Title: Cavia porcellus HMOX1 (Uncharacterized protein) [H0WA81]

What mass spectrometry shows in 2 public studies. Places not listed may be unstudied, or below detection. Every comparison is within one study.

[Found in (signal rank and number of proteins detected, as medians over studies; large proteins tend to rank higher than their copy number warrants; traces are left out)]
• sclera; rank 2700 of 6100 (1 study)
• choroid; rank 3400 of 6700 (1 study)

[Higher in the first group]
• aortic constriction plus isoproterenol heart failure vs sham control, in left ventricle free wall of guinea pig hearts: 1.4× (n=4)